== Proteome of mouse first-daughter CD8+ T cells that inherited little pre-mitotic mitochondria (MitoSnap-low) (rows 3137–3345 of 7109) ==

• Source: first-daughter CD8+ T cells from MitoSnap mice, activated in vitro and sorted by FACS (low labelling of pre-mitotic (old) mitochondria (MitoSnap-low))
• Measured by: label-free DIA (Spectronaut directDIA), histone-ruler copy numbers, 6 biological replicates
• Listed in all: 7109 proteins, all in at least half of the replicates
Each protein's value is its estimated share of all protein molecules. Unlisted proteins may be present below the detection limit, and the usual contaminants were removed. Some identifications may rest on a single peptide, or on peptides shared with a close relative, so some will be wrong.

• Cyth4 – Cytohesin-4: 13 ppm
• Egfr – Epidermal growth factor receptor: 13 ppm
• Rnf25 – E3 ubiquitin-protein ligase RNF25: 13 ppm
• Pik3r1 – Phosphatidylinositol 3-kinase regulatory subunit alpha: 13 ppm
• Ak6 – Adenylate kinase isoenzyme 6: 13 ppm
• Ube2q1 – Ubiquitin-conjugating enzyme E2 Q1: 13 ppm
• Klc1 – Kinesin light chain 1: 13 ppm
• Cnot8 – CCR4-NOT transcription complex subunit 8: 13 ppm
• Wwp1 – NEDD4-like E3 ubiquitin-protein ligase WWP1: 13 ppm
• Hjurp – Holliday junction recognition protein: 13 ppm
• Kyat3 – Kynurenine--oxoglutarate transaminase 3: 13 ppm
• Gbp3 – Guanylate-binding protein 3: 13 ppm
• Psd4 – PH and SEC7 domain-containing protein 4: 13 ppm
• Tmem258 – Dolichyl-diphosphooligosaccharide--protein glycosyltransferase subunit TMEM258: 13 ppm
• Inpp1 – Inositol polyphosphate 1-phosphatase: 12 ppm
• Pole2 – DNA polymerase epsilon subunit 2: 12 ppm
• Rcor1 – REST corepressor 1: 12 ppm
• Orc4 – Origin recognition complex subunit 4: 12 ppm
• Hemk2 – Methyltransferase HEMK2: 12 ppm
• Top3b – DNA topoisomerase 3-beta-1: 12 ppm
• Mrps14 – Small ribosomal subunit protein uS14m: 12 ppm
• Champ1 – Chromosome alignment-maintaining phosphoprotein 1: 12 ppm
• Appl1 – DCC-interacting protein 13-alpha: 12 ppm
• Eipr1 – EARP and GARP complex-interacting protein 1: 12 ppm
• Ptpmt1 – Phosphatidylglycerophosphatase and protein-tyrosine phosphatase 1: 12 ppm
• Syap1 – Synapse-associated protein 1: 12 ppm
• Ttc39b – Tetratricopeptide repeat protein 39B: 12 ppm
• Plcg1 – 1-phosphatidylinositol 4,5-bisphosphate phosphodiesterase gamma-1: 12 ppm
• Ttc9c – Tetratricopeptide repeat protein 9C: 12 ppm
• Dhrs13 – Dehydrogenase/reductase SDR family member 13: 12 ppm
• Ndufaf1 – Complex I intermediate-associated protein 30, mitochondrial: 12 ppm
• Ctu2 – Cytoplasmic tRNA 2-thiolation protein 2: 12 ppm
• Scd2 – Stearoyl-CoA desaturase 2: 12 ppm
• Oas3 – 2'-5'-oligoadenylate synthase 3: 12 ppm
• Asrgl1 – Isoaspartyl peptidase/L-asparaginase: 12 ppm
• Upf2 – Regulator of nonsense transcripts 2: 12 ppm
• Wdr73 – Integrator complex assembly factor WDR73: 12 ppm
• Custos – Protein CUSTOS: 12 ppm
• Dbr1 – Lariat debranching enzyme: 12 ppm
• Kdm3a – Lysine-specific demethylase 3A: 12 ppm
• Fxr2 – RNA-binding protein FXR2: 12 ppm
• Stn1 – CST complex subunit STN1: 12 ppm
• Mepce – 7SK snRNA methylphosphate capping enzyme: 12 ppm
• Appl2 – DCC-interacting protein 13-beta: 12 ppm
• Atpaf2 – ATP synthase mitochondrial F1 complex assembly factor 2: 12 ppm
• Ufl1 – E3 UFM1-protein ligase 1: 12 ppm
• Q3TQI7 – Splicing factor C9orf78 homolog: 12 ppm
• Tdp2 – Tyrosyl-DNA phosphodiesterase 2: 12 ppm
• Ssr3 – Translocon-associated protein subunit gamma: 12 ppm
• Jak3 – Tyrosine-protein kinase JAK3: 12 ppm
• Prp4k – Serine/threonine-protein kinase PRP4 homolog: 12 ppm
• Bcl2 – Apoptosis regulator Bcl-2: 12 ppm
• Prune1 – Exopolyphosphatase PRUNE1: 12 ppm
• Atg4b – Cysteine protease ATG4B: 12 ppm
• Tbc1d10a – TBC1 domain family member 10A: 12 ppm
• Sptlc2 – Serine palmitoyltransferase 2: 12 ppm
• Elp6 – Elongator complex protein 6: 12 ppm
• Sumo3 – Small ubiquitin-related modifier 3: 12 ppm
• Ikbkg – NF-kappa-B essential modulator: 12 ppm
• Mapkapk2 – MAP kinase-activated protein kinase 2: 12 ppm
• Ecsit – Evolutionarily conserved signaling intermediate in Toll pathway, mitochondrial: 12 ppm
• Fgfr1op2 – FGFR1 oncogene partner 2 homolog: 12 ppm
• Gatd1 – Glutamine amidotransferase-like class 1 domain-containing protein 1: 12 ppm
• Irf8 – Interferon regulatory factor 8: 12 ppm
• Trim12a – Tripartite motif-containing protein 12A: 12 ppm
• Ube2d2b – Ubiquitin-conjugating enzyme E2 D2B: 12 ppm
• Pole – DNA polymerase epsilon catalytic subunit A: 12 ppm
• Uprt – Uracil phosphoribosyltransferase homolog: 12 ppm
• Exoc3 – Exocyst complex component 3: 12 ppm
• Gadd45gip1 – Large ribosomal subunit protein mL64: 12 ppm
• Atad2 – ATPase family AAA domain-containing protein 2: 12 ppm
• Atg7 – Ubiquitin-like modifier-activating enzyme ATG7: 12 ppm
• Chmp5 – Charged multivesicular body protein 5: 12 ppm
• Smyd3 – Histone-lysine N-methyltransferase SMYD3: 12 ppm
• Osbp – Oxysterol-binding protein 1: 12 ppm
• Ubr4 – E3 ubiquitin-protein ligase UBR4: 12 ppm
• Camk1d – Calcium/calmodulin-dependent protein kinase type 1D: 12 ppm
• Lamp1 – Lysosome-associated membrane glycoprotein 1: 12 ppm
• Pccb – Propionyl-CoA carboxylase beta chain, mitochondrial: 12 ppm
• Basp1 – Brain acid soluble protein 1: 12 ppm
• Ints6 – Integrator complex subunit 6: 12 ppm
• Tdp1 – Tyrosyl-DNA phosphodiesterase 1: 12 ppm
• Derl2 – Derlin-2: 12 ppm
• Ddrgk1 – DDRGK domain-containing protein 1: 12 ppm
• Stx5 – Syntaxin-5: 12 ppm
• Mavs – Mitochondrial antiviral-signaling protein: 12 ppm
• Ptgr3 – Prostaglandin reductase-3: 12 ppm
• Otud4 – OTU domain-containing protein 4: 12 ppm
• Rif1 – Telomere-associated protein RIF1: 12 ppm
• Tsc22d4 – TSC22 domain family protein 4: 12 ppm
• Lancl2 – LanC-like protein 2: 12 ppm
• Morc3 – MORC family CW-type zinc finger protein 3: 12 ppm
• Ccdc6 – Coiled-coil domain-containing protein 6: 12 ppm
• Gtf2h4 – General transcription factor IIH subunit 4: 12 ppm
• Nol8 – Nucleolar protein 8: 12 ppm
• Clk3 – Dual specificity protein kinase CLK3: 12 ppm
• Prrc1 – Protein PRRC1: 12 ppm
• Ncapg2 – Condensin-2 complex subunit G2: 12 ppm
• Pts – 6-pyruvoyl tetrahydrobiopterin synthase: 12 ppm
• Aamdc – Mth938 domain-containing protein: 12 ppm
• Pofut1 – GDP-fucose protein O-fucosyltransferase 1: 12 ppm
• Nptn – Neuroplastin: 12 ppm
• Chd1l – Chromodomain-helicase-DNA-binding protein 1-like: 12 ppm
• Pop4 – Ribonuclease P protein subunit p29: 12 ppm
• Urb1 – Nucleolar pre-ribosomal-associated protein 1: 12 ppm
• Dph1 – 2-(3-amino-3-carboxypropyl)histidine synthase subunit 1: 12 ppm
• Sdcbp – Syntenin-1: 12 ppm
• Usp47 – Ubiquitin carboxyl-terminal hydrolase 47: 12 ppm
• Tfdp1 – Transcription factor Dp-1: 12 ppm
• Plaur – Urokinase plasminogen activator surface receptor: 12 ppm
• Rnf40 – E3 ubiquitin-protein ligase BRE1B: 12 ppm
• Tubgcp2 – Gamma-tubulin complex component 2: 12 ppm
• Tarbp2 – RISC-loading complex subunit TARBP2: 12 ppm
• Mtor – Serine/threonine-protein kinase mTOR: 12 ppm
• Arglu1 – Arginine and glutamate-rich protein 1: 12 ppm
• Abcb7 – Iron-sulfur clusters transporter ABCB7, mitochondrial: 12 ppm
• Nup188 – Nucleoporin NUP188: 12 ppm
• Pbxip1 – Pre-B-cell leukemia transcription factor-interacting protein 1: 12 ppm
• Irag2 – Inositol 1,4,5-triphosphate receptor associated 2: 12 ppm
• Nceh1 – Neutral cholesterol ester hydrolase 1: 12 ppm
• Taf6 – Transcription initiation factor TFIID subunit 6: 12 ppm
• Gfpt2 – Glutamine--fructose-6-phosphate aminotransferase [isomerizing] 2: 12 ppm
• Myo1c – Unconventional myosin-Ic: 12 ppm
• Haus1 – HAUS augmin-like complex subunit 1: 12 ppm
• Cd84 – SLAM family member 5: 12 ppm
• Pum1 – Pumilio homolog 1: 12 ppm
• Adar – Double-stranded RNA-specific adenosine deaminase: 12 ppm
• Plaat3 – Phospholipase A and acyltransferase 3: 11 ppm
• Yrdc – Threonylcarbamoyl-AMP synthase: 11 ppm
• Endog – Endonuclease G, mitochondrial: 11 ppm
• Tut1 – Speckle targeted PIP5K1A-regulated poly(A) polymerase: 11 ppm
• Galnt7 – N-acetylgalactosaminyltransferase 7: 11 ppm
• Gclc – Glutamate--cysteine ligase catalytic subunit: 11 ppm
• Carnmt1 – Carnosine N-methyltransferase: 11 ppm
• Med19 – Mediator of RNA polymerase II transcription subunit 19: 11 ppm
• Klf13 – Krueppel-like factor 13: 11 ppm
• Ccna2 – Cyclin-A2: 11 ppm
• Tcf7 – Transcription factor 7: 11 ppm
• Tnpo2 – Transportin-2: 11 ppm
• Pdxdc1 – Pyridoxal-dependent decarboxylase domain-containing protein 1: 11 ppm
• Pus7l – Pseudouridylate synthase PUS7L: 11 ppm
• Fermt1 – Fermitin family homolog 1: 11 ppm
• Rngtt – mRNA-capping enzyme: 11 ppm
• Polr2j – DNA-directed RNA polymerase II subunit RPB11: 11 ppm
• Sbno1 – Protein strawberry notch homolog 1: 11 ppm
• Gpatch4 – G patch domain-containing protein 4: 11 ppm
• Rabgap1l – Rab GTPase-activating protein 1-like: 11 ppm
• Zfand6 – AN1-type zinc finger protein 6: 11 ppm
• Mrpl3 – Large ribosomal subunit protein uL3m: 11 ppm
• Nfyc – Nuclear transcription factor Y subunit gamma: 11 ppm
• Ufsp2 – Ufm1-specific protease 2: 11 ppm
• Arhgap25 – Rho GTPase-activating protein 25: 11 ppm
• Foxk2 – Forkhead box protein K2: 11 ppm
• Gpn3 – GPN-loop GTPase 3: 11 ppm
• Sco2 – Protein SCO2 homolog, mitochondrial: 11 ppm
• Ctr9 – RNA polymerase-associated protein CTR9 homolog: 11 ppm
• Slamf1 – Signaling lymphocytic activation molecule: 11 ppm
• Ap3d1 – AP-3 complex subunit delta-1: 11 ppm
• Syne3 – Nesprin-3: 11 ppm
• Pcyox1 – Prenylcysteine oxidase 1: 11 ppm
• Zdhhc20 – Palmitoyltransferase ZDHHC20: 11 ppm
• Racgap1 – Rac GTPase-activating protein 1: 11 ppm
• Ythdf1 – YTH domain-containing family protein 1: 11 ppm
• Krtcap2 – Dolichyl-diphosphooligosaccharide--protein glycosyltransferase subunit KCP2: 11 ppm
• Cdc42se1 – CDC42 small effector protein 1: 11 ppm
• Mrps2 – Small ribosomal subunit protein uS2m: 11 ppm
• Commd5 – COMM domain-containing protein 5: 11 ppm
• Dctn5 – Dynactin subunit 5: 11 ppm
• Ifrd1 – Interferon-related developmental regulator 1: 11 ppm
• Dnaaf5 – Dynein axonemal assembly factor 5: 11 ppm
• Eea1 – Early endosome antigen 1: 11 ppm
• Glb1 – Beta-galactosidase: 11 ppm
• Eaf1 – ELL-associated factor 1: 11 ppm
• Limd1 – LIM domain-containing protein 1: 11 ppm
• Usp19 – Ubiquitin carboxyl-terminal hydrolase 19: 11 ppm
• Rab5b – Ras-related protein Rab-5B: 11 ppm
• Jagn1 – Protein jagunal homolog 1: 11 ppm
• Helb – DNA helicase B: 11 ppm
• Dlgap5 – Disks large-associated protein 5: 11 ppm
• Mfsd10 – Major facilitator superfamily domain-containing protein 10: 11 ppm
• Bcl2l13 – Bcl-2-like protein 13: 11 ppm
• Scarb2 – Lysosome membrane protein 2: 11 ppm
• Limk2 – LIM domain kinase 2: 11 ppm
• Taok3 – Serine/threonine-protein kinase TAO3: 11 ppm
• Arhgap17 – Rho GTPase-activating protein 17: 11 ppm
• Pum2 – Pumilio homolog 2: 11 ppm
• Sdf4 – 45 kDa calcium-binding protein: 11 ppm
• Opa1 – Dynamin-like GTPase OPA1, mitochondrial: 11 ppm
• Mapre2 – Microtubule-associated protein RP/EB family member 2: 11 ppm
• Stx11 – Syntaxin-11: 11 ppm
• Q8WUR0 – Protein C19orf12 homolog: 11 ppm, detected in 4 of 6
• Elp5 – Elongator complex protein 5: 11 ppm
• Faah – Fatty-acid amide hydrolase 1: 11 ppm
• Itk – Tyrosine-protein kinase ITK/TSK: 11 ppm
• Emc6 – ER membrane protein complex subunit 6: 11 ppm
• Etnk1 – Ethanolamine kinase 1: 11 ppm
• Tmem30a – Cell cycle control protein 50A: 11 ppm
• Yipf3 – Protein YIPF3: 11 ppm
• Poglut2 – Protein O-glucosyltransferase 2: 11 ppm
• Gripap1 – GRIP1-associated protein 1: 11 ppm
• Degs1 – Sphingolipid delta(4)-desaturase DES1: 11 ppm
• Mad2l1bp – MAD2L1-binding protein: 11 ppm
• Ascc1 – Activating signal cointegrator 1 complex subunit 1: 11 ppm
• Parp2 – Poly [ADP-ribose] polymerase 2: 11 ppm
• Nrbp1 – Nuclear receptor-binding protein: 11 ppm
• Pole4 – DNA polymerase epsilon subunit 4: 11 ppm
• Pcif1 – mRNA (2'-O-methyladenosine-N(6)-)-methyltransferase: 11 ppm
• Nat2 – Arylamine N-acetyltransferase 2: 11 ppm
• Mlkl – Mixed lineage kinase domain-like protein: 11 ppm